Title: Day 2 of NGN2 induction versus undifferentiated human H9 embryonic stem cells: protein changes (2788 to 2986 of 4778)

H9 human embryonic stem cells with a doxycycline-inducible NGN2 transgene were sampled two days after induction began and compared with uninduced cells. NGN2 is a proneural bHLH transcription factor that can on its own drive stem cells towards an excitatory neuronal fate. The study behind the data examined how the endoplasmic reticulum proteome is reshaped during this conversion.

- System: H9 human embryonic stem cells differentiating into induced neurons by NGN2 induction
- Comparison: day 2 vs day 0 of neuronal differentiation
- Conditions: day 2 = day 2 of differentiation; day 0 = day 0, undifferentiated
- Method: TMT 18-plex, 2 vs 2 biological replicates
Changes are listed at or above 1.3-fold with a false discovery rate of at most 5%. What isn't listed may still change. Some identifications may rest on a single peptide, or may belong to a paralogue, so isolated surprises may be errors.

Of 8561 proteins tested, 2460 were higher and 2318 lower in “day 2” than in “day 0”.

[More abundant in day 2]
gene	accession	name	fold	consistent replicates
GNPDA2	Q8TDQ7	Glucosamine-6-phosphate deaminase 2	1.7×	2/2
ARSA	P15289	Arylsulfatase A	1.7×	2/2
KLHL42	Q9P2K6	Kelch-like protein 42	1.7×	2/2
UNC119B	A6NIH7	Protein unc-119 homolog B	1.7×	2/2
PSMD10	O75832	26S proteasome non-ATPase regulatory subunit 10	1.7×	2/2
SMIM19	Q96E16	Small integral membrane protein 19	1.7×	2/2
CELF2	O95319	CUGBP Elav-like family member 2	1.7×	2/2
POGLUT3	Q7Z4H8	Protein O-glucosyltransferase 3	1.7×	2/2
ATG7	O95352	Ubiquitin-like modifier-activating enzyme ATG7	1.7×	2/2
VPS13C	Q709C8	Intermembrane lipid transfer protein VPS13C	1.7×	2/2
ALG9	Q9H6U8	Alpha-1,2-mannosyltransferase ALG9	1.7×	2/2
LAMP1	P11279	Lysosome-associated membrane glycoprotein 1	1.7×	2/2
DPY19L1	Q2PZI1	Protein C-mannosyl-transferase DPY19L1	1.7×	2/2
MLYCD	O95822	Malonyl-CoA decarboxylase, mitochondrial	1.7×	2/2
FHIP1B	Q8N612	FHF complex subunit HOOK-interacting protein 1B	1.7×	2/2
INF2	Q27J81	Inverted formin-2	1.7×	2/2
NR2F2	P24468	COUP transcription factor 2	1.7×	2/2
CLN5	O75503	Bis(monoacylglycero)phosphate synthase CLN5	1.7×	2/2
DDB2	Q92466	DNA damage-binding protein 2	1.7×	2/2
TANC1	Q9C0D5	Protein TANC1	1.7×	2/2
ACOX1	Q15067	Peroxisomal acyl-coenzyme A oxidase 1	1.7×	2/2
GTF2A1	P52655	Transcription initiation factor IIA subunit 1	1.7×	2/2
PPME1	Q9Y570	Protein phosphatase methylesterase 1	1.7×	2/2
SIK2	Q9H0K1	Serine/threonine-protein kinase SIK2	1.7×	2/2
GNAS	Q5JWF2	Guanine nucleotide-binding protein G(s) subunit alpha isoforms XLas	1.7×	2/2
PDIA6	Q15084	Protein disulfide-isomerase A6	1.7×	2/2
ANP32B	Q92688	Acidic leucine-rich nuclear phosphoprotein 32 family member B	1.6×	2/2
PPM1L	Q5SGD2	Protein phosphatase 1L	1.6×	2/2
CYB5B	O43169	Cytochrome b5 type B	1.6×	2/2
PHAF1	Q9BSU1	Phagosome assembly factor 1	1.6×	2/2
CAPN7	Q9Y6W3	Calpain-7	1.6×	2/2
MAST4	O15021	Microtubule-associated serine/threonine-protein kinase 4	1.6×	2/2
RELT	Q969Z4	Tumor necrosis factor receptor superfamily member 19L	1.6×	2/2
CUTA	O60888	Protein CutA	1.6×	2/2
STXBP2	Q15833	Syntaxin-binding protein 2	1.6×	2/2
HDAC5	Q9UQL6	Histone deacetylase 5	1.6×	2/2
HELQ	Q8TDG4	Helicase POLQ-like	1.6×	2/2
SSH2	Q76I76	Protein phosphatase Slingshot homolog 2	1.6×	2/2
GSTA4	O15217	Glutathione S-transferase A4	1.6×	2/2
TCF12	Q99081	Transcription factor 12	1.6×	2/2
THSD7B	Q9C0I4	Thrombospondin type-1 domain-containing protein 7B	1.6×	2/2
PDXP	Q96GD0	Chronophin	1.6×	2/2
PFKFB4	Q16877	6-phosphofructo-2-kinase/fructose-2,6-bisphosphatase 4	1.6×	2/2
TXNDC16	Q9P2K2	Thioredoxin domain-containing protein 16	1.6×	2/2
NDN	Q99608	Necdin	1.6×	2/2
PLBD2	Q8NHP8	Putative phospholipase B-like 2	1.6×	2/2
PHF21A	Q96BD5	PHD finger protein 21A	1.6×	2/2
PIP5K1C	O60331	Phosphatidylinositol 4-phosphate 5-kinase type-1 gamma	1.6×	2/2
OSTC	Q9NRP0	Oligosaccharyltransferase complex subunit OSTC	1.6×	2/2
COPRS	Q9NQ92	Coordinator of PRMT5 and differentiation stimulator	1.6×	2/2
SH3RF1	Q7Z6J0	E3 ubiquitin-protein ligase SH3RF1	1.6×	2/2
BORCS6	Q96GS4	BLOC-1-related complex subunit 6	1.6×	2/2
HDHD3	Q9BSH5	Haloacid dehalogenase-like hydrolase domain-containing protein 3	1.6×	2/2
DPYSL2	A0A1C7CYX9	Isoform of Q16555, Dihydropyrimidinase-related protein 2	1.6×	2/2
CRELD1	Q96HD1	Protein disulfide isomerase CRELD1	1.6×	2/2
SKP1	P63208	S-phase kinase-associated protein 1	1.6×	2/2
RHOC	P08134	Rho-related GTP-binding protein RhoC	1.6×	2/2
CIRBP	Q14011	Cold-inducible RNA-binding protein	1.6×	2/2
UBE4A	Q14139	Ubiquitin conjugation factor E4 A	1.6×	2/2
RALBP1	Q15311	RalA-binding protein 1	1.6×	2/2
TMEM143	Q96AN5	Transmembrane protein 143	1.6×	2/2
ERBIN	Q96RT1	Erbin	1.6×	2/2
ATPAF2	Q8N5M1	ATP synthase mitochondrial F1 complex assembly factor 2	1.6×	2/2
PIK3C2B	O00750	Phosphatidylinositol 4-phosphate 3-kinase C2 domain-containing subunit beta	1.6×	2/2
RMC1	Q96DM3	Regulator of MON1-CCZ1 complex	1.6×	2/2
EFNB1	P98172	Ephrin-B1	1.6×	2/2
KIAA0232	Q92628	Uncharacterized protein KIAA0232	1.6×	2/2
CTDNEP1	O95476	CTD nuclear envelope phosphatase 1	1.6×	2/2
ZNF148	Q9UQR1	Zinc finger protein 148	1.6×	2/2
SLC25A25	Q6KCM7	Mitochondrial adenyl nucleotide antiporter SLC25A25	1.6×	2/2
ARMC5	Q96C12	Armadillo repeat-containing protein 5	1.6×	2/2
NKIRAS2	Q9NYR9	NF-kappa-B inhibitor-interacting Ras-like protein 2	1.6×	2/2
DNM2	P50570	Dynamin-2	1.6×	2/2
KIF5C	O60282	Kinesin heavy chain isoform 5C	1.6×	2/2
SESN1	Q9Y6P5	Sestrin-1	1.6×	2/2
LGMN	Q99538	Legumain	1.6×	2/2
RABGGTA	Q92696	Geranylgeranyl transferase type-2 subunit alpha	1.6×	2/2
PPP2R1B	P30154	Serine/threonine-protein phosphatase 2A 65 kDa regulatory subunit A beta isoform	1.6×	2/2
USP13	Q92995	Ubiquitin carboxyl-terminal hydrolase 13	1.6×	2/2
SLC38A10	Q9HBR0	Solute carrier family 38 member 10	1.6×	2/2
EEPD1	Q7L9B9	Endonuclease/exonuclease/phosphatase family domain-containing protein 1	1.6×	2/2
NUCKS1	Q9H1E3	Nuclear ubiquitous casein and cyclin-dependent kinase substrate 1	1.6×	2/2
STX1B	P61266	Syntaxin-1B	1.6×	2/2
PGAP1	Q75T13	GPI inositol-deacylase	1.6×	2/2
SH3BGRL2	Q9UJC5	SH3 domain-binding glutamic acid-rich-like protein 2	1.6×	2/2
CARD8	Q9Y2G2	Caspase recruitment domain-containing protein 8	1.6×	2/2
SCYL3	Q8IZE3	Protein-associating with the carboxyl-terminal domain of ezrin	1.6×	2/2
ZNRF2	Q8NHG8	E3 ubiquitin-protein ligase ZNRF2	1.6×	2/2
GPAM	Q9HCL2	Glycerol-3-phosphate acyltransferase 1, mitochondrial	1.6×	2/2
ATG2B	Q96BY7	Autophagy-related protein 2 homolog B	1.6×	2/2
SHROOM2	Q13796	Protein Shroom2	1.6×	2/2
MAPK1	P28482	Mitogen-activated protein kinase 1	1.6×	2/2
MYCBP2	O75592	E3 ubiquitin-protein ligase MYCBP2	1.6×	2/2
RAB5B	P61020	Ras-related protein Rab-5B	1.6×	2/2
IRAK4	Q9NWZ3	Interleukin-1 receptor-associated kinase 4	1.6×	2/2
GALNS	P34059	N-acetylgalactosamine-6-sulfatase	1.6×	2/2
CEP128	Q6ZU80	Centrosomal protein of 128 kDa	1.6×	2/2
MICU3	Q86XE3	Calcium uptake protein 3, mitochondrial	1.6×	2/2
CTBS	Q01459	Di-N-acetylchitobiase	1.6×	2/2

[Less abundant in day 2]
gene	protein id	description	fold	consistent replicates
SCG2	P13521	Secretogranin-2	1.6×	2/2
ZCCHC10	Q8TBK6	Zinc finger CCHC domain-containing protein 10	1.6×	2/2
NUP188	Q5SRE5	Nucleoporin NUP188	1.6×	2/2
RNF10	Q8N5U6	E3 ubiquitin-protein ligase RNF10	1.6×	2/2
AGO3	Q9H9G7	Protein argonaute-3	1.6×	2/2
TRAF3IP1	Q8TDR0	TRAF3-interacting protein 1	1.6×	2/2
FCHSD1	Q86WN1	F-BAR and double SH3 domains protein 1	1.6×	2/2
RPL36	Q9Y3U8	Large ribosomal subunit protein eL36	1.6×	2/2
SNX10	Q9Y5X0	Sorting nexin-10	1.6×	2/2
CCNB2	O95067	G2/mitotic-specific cyclin-B2	1.6×	2/2
IGF1R	P08069	Insulin-like growth factor 1 receptor	1.5×	2/2
UBE2J2	Q8N2K1	Ubiquitin-conjugating enzyme E2 J2	1.5×	2/2
SNRNP40	Q96DI7	U5 small nuclear ribonucleoprotein 40 kDa protein	1.5×	2/2
PACSIN3	Q9UKS6	Protein kinase C and casein kinase substrate in neurons protein 3	1.5×	2/2
NOL7	Q9UMY1	U3 small nucleolar RNA-associated protein NOL7	1.5×	2/2
SLC39A10	Q9ULF5	Zinc transporter ZIP10	1.5×	2/2
ZMYM3	Q14202	Zinc finger MYM-type protein 3	1.5×	2/2
RASAL2	Q9UJF2	Ras GTPase-activating protein nGAP	1.5×	2/2
CTSV	O60911	Cathepsin L2	1.5×	2/2
RBBP6	Q7Z6E9	E3 ubiquitin-protein ligase RBBP6	1.5×	2/2
ATL3	Q6DD88	Atlastin-3	1.5×	2/2
TANGO6	Q9C0B7	Transport and Golgi organization protein 6 homolog	1.5×	2/2
ADSL	P30566	Adenylosuccinate lyase	1.5×	2/2
NUP88	Q99567	Nuclear pore complex protein Nup88	1.5×	2/2
RRP9	O43818	U3 small nucleolar RNA-interacting protein 2	1.5×	2/2
NMI	Q13287	N-myc-interactor	1.5×	2/2
CBL	P22681	E3 ubiquitin-protein ligase CBL	1.5×	2/2
HGH1	Q9BTY7	Protein HGH1 homolog	1.5×	2/2
EIF1AD	Q8N9N8	Probable RNA-binding protein EIF1AD	1.5×	2/2
ATXN2	A0A5F9ZHX3	Isoform of Q99700, Ataxin-2	1.5×	2/2
TTC1	Q99614	Tetratricopeptide repeat protein 1	1.5×	2/2
FAM241B	Q96D05	Protein FAM241B	1.5×	2/2
RPL23	P62829	Large ribosomal subunit protein uL14	1.5×	2/2
HNRNPL	P14866	Heterogeneous nuclear ribonucleoprotein L	1.5×	2/2
ERCC3	P19447	General transcription and DNA repair factor IIH helicase/translocase subunit XPB	1.5×	2/2
P3H3	Q8IVL6	Prolyl 3-hydroxylase 3	1.5×	2/2
GMNN	O75496	Geminin	1.5×	2/2
NXF1	Q9UBU9	Nuclear RNA export factor 1	1.5×	2/2
MRPS9	P82933	Small ribosomal subunit protein uS9m	1.5×	2/2
PPP1CC	P36873	Serine/threonine-protein phosphatase PP1-gamma catalytic subunit	1.5×	2/2
BEX3	Q00994	Protein BEX3	1.5×	2/2
DYNC2H1	Q8NCM8	Cytoplasmic dynein 2 heavy chain 1	1.5×	2/2
RAD54B	Q9Y620	DNA repair and recombination protein RAD54B	1.5×	2/2
IFT52	Q9Y366	Intraflagellar transport protein 52 homolog	1.5×	2/2
CTPS2	Q9NRF8	CTP synthase 2	1.5×	2/2
HSPD1	P10809	60 kDa heat shock protein, mitochondrial	1.5×	2/2
PELP1	Q8IZL8	Proline-, glutamic acid- and leucine-rich protein 1	1.5×	2/2
TMEM223	A0PJW6	Transmembrane protein 223	1.5×	2/2
TJP2	Q9UDY2	Tight junction protein 2	1.5×	2/2
PTPRG	P23470	Receptor-type tyrosine-protein phosphatase gamma	1.5×	2/2
DNMT1	P26358	DNA (cytosine-5)-methyltransferase 1	1.5×	2/2
SEPTIN5	Q99719	Septin-5	1.5×	2/2
STRBP	Q96SI9	Spermatid perinuclear RNA-binding protein	1.5×	2/2
DHX35	Q9H5Z1	Probable ATP-dependent RNA helicase DHX35	1.5×	2/2
RPS9	P46781	Small ribosomal subunit protein uS4	1.5×	2/2
STX4	Q12846	Syntaxin-4	1.5×	2/2
ACBD3	Q9H3P7	Golgi resident protein GCP60	1.5×	2/2
METTL1	Q9UBP6	tRNA (guanine-N(7)-)-methyltransferase	1.5×	2/2
SRP9	P49458	Signal recognition particle 9 kDa protein	1.5×	2/2
RIOX1	Q9H6W3	Ribosomal oxygenase 1	1.5×	2/2
LRIG2	O94898	Leucine-rich repeats and immunoglobulin-like domains protein 2	1.5×	2/2
ALKBH3	Q96Q83	Alpha-ketoglutarate-dependent dioxygenase alkB homolog 3	1.5×	2/2
SAP30BP	Q9UHR5	SAP30-binding protein	1.5×	2/2
TXLNA	P40222	Alpha-taxilin	1.5×	2/2
MLF2	Q15773	Myeloid leukemia factor 2	1.5×	2/2
ACIN1	E7EQT4	Isoform of Q9UKV3, Apoptotic chromatin condensation inducer in the nucleus	1.5×	2/2
MTFR2	Q6P444	Mitochondrial fission regulator 2	1.5×	2/2
CLK4	Q9HAZ1	Dual specificity protein kinase CLK4	1.5×	2/2
CERS2	Q96G23	Ceramide synthase 2	1.5×	2/2
WTAP	Q15007	Pre-mRNA-splicing regulator WTAP	1.5×	2/2
RLF	Q13129	Zinc finger protein Rlf	1.5×	2/2
DENND10	Q8TCE6	DENN domain-containing protein 10	1.5×	2/2
MTFP1	Q9UDX5	Mitochondrial fission process protein 1	1.5×	2/2
SMARCD2	Q92925	SWI/SNF-related matrix-associated actin-dependent regulator of chromatin subfamily D member 2	1.5×	2/2
HNRNPC	P07910	Heterogeneous nuclear ribonucleoproteins C1/C2	1.5×	2/2
ZC3H18	Q86VM9	Zinc finger CCCH domain-containing protein 18	1.5×	2/2
IBTK	Q9P2D0	Inhibitor of Bruton tyrosine kinase	1.5×	2/2
SMNDC1	O75940	Survival of motor neuron-related-splicing factor 30	1.5×	2/2
ZUP1	Q96AP4	Zinc finger-containing ubiquitin peptidase 1	1.5×	2/2
PYCR1	P32322	Pyrroline-5-carboxylate reductase 1, mitochondrial	1.5×	2/2
NAA25	Q14CX7	N-alpha-acetyltransferase 25, NatB auxiliary subunit	1.5×	2/2
PER1	O15534	Period circadian protein homolog 1	1.5×	2/2
ADA2	Q9NZK5	Adenosine deaminase 2	1.5×	2/2
SGO2	Q562F6	Shugoshin 2	1.5×	2/2
TOM1L1	O75674	TOM1-like protein 1	1.5×	2/2
TTC39B	Q5VTQ0	Tetratricopeptide repeat protein 39B	1.5×	2/2
MTDH	Q86UE4	Protein LYRIC	1.5×	2/2
METTL3	Q86U44	N(6)-adenosine-methyltransferase catalytic subunit METTL3	1.5×	2/2
PMS1	P54277	PMS1 protein homolog 1	1.5×	2/2
PPA1	Q15181	Inorganic pyrophosphatase	1.5×	2/2
PRMT3	O60678	Protein arginine N-methyltransferase 3	1.5×	2/2
ATN1	P54259	Atrophin-1	1.5×	2/2
RNASEH1	O60930	Ribonuclease H1	1.5×	2/2
PGPEP1	Q9NXJ5	Pyroglutamyl-peptidase 1	1.5×	2/2
RBBP8	Q99708	DNA endonuclease RBBP8	1.5×	2/2
PCGF6	Q9BYE7	Polycomb group RING finger protein 6	1.5×	2/2
THUMPD2	Q9BTF0	U6 snRNA (guanine-N(2))-methyltransferase THUMPD2	1.5×	2/2
TAF1C	Q15572	TATA box-binding protein-associated factor RNA polymerase I subunit C	1.5×	2/2
MIOS	Q9NXC5	GATOR2 complex protein MIOS	1.5×	2/2
SMG5	Q9UPR3	Nonsense-mediated mRNA decay factor SMG5	1.5×	2/2